Escherichia coli narY Respiratory nitrate reductase 2 beta chain

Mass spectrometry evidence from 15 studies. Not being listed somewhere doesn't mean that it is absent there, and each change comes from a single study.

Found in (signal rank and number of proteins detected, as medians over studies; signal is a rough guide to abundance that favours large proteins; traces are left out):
* biofilm; #740 of 2100 (2 studies, 530 to 960)
* cultured cells; #980 of 2300 (10 studies, middle half 800 to 1200)

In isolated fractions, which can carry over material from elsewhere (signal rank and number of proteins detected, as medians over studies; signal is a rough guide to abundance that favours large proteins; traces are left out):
* cultured cells, 50S ribosomal particles; #240 of 860 (1 study)

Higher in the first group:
* Escherichia coli clinical strain MS14384 cells | human serum vs RPMI medium, 2 h | 1.8x (n=6)

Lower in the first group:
* uropathogenic Escherichia coli CFT073 cells grown in MOPS glucose minimal medium | fur deletion vs wild type, anaerobic growth | 6.8x (n=3)
* uropathogenic Escherichia coli CFT073 cells grown in MOPS glucose minimal medium | fur ryhB double deletion vs wild type, anaerobic growth | 2.4x (n=3)
* uropathogenic Escherichia coli CFT073 cells grown in MOPS glucose minimal medium | fur ryhB double deletion vs wild type, aerobic growth | 2.2x (n=3)
* uropathogenic Escherichia coli CFT073 cells grown in MOPS glucose minimal medium | aerobic vs anaerobic growth, wild type | 1.5x (n=3); this study has 2 more such comparisons
* 40S particles from sucrose gradients of Escherichia coli K-12 cells vs 50S ribosomal particles from sucrose gradients of Escherichia coli K-12 cells | 40S particles vs 50S particles, both in rneΔMTS strain | 8.4x (n=4)
* Escherichia coli K-12 MG1655 cells grown in Gutnick minimal medium and nitrogen-starved for 24 h | hfq deletion vs wild type | 3.8x (n=3)
* Escherichia coli K-12 MG1655 cultures | lon E240K suppressor vs rnpA49 parent, both at 30 C | 2x (n=2)
* Escherichia coli K-12 MG1655 cultures | lon E240K suppressor vs rnpA49 parent, both at 40 C | 2x (n=2)

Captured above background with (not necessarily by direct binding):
* soluble lysate of Escherichia coli on Ni-NTA columns | Resc4 pull-down vs column without bait | quantified only in Resc4 bait (n=2)